Cricetulus griseus I79_024458 (Pyridoxal kinase) [G3IKQ5]

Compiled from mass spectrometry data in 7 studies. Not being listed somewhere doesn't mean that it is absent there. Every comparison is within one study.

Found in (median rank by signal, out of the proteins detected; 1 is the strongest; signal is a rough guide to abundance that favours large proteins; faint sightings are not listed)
CHO-K1 cells [#670 of 3000 (5 studies, 180 to 1100)]
CHO-K1GS cells [#2500 of 4700 (1 study)]

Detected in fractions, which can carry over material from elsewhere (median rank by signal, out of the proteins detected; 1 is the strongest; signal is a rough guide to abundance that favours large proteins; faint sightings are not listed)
CHO cells, culture medium [#280 of 1400 (1 study)]
CHO cells, subcellular fractions pooled [#1100 of 4600 (1 study)]

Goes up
non-antibody-producing CHO-K1GS cells grown in shake-flask culture; stationary phase (168 h) vs exponential growth phase (96 h): 1.5-fold (n=4)